# Bordetella pertussis fur Ferric uptake regulation protein

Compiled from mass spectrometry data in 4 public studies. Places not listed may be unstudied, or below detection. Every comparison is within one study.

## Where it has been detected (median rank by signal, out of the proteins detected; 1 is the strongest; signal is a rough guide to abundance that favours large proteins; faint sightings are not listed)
  cultured cells; rank 450 of 1500 (4 studies, 220 to 790)

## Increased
  hfq deletion vs wild type, both in iron-replete medium [Bordetella pertussis Tohama I cultured in Steiner-Scholte medium]: 2.2x (n=4)
  hfq deletion vs wild type, both in iron-depleted medium [Bordetella pertussis Tohama I cultured in Steiner-Scholte medium]: 2.5x (n=4)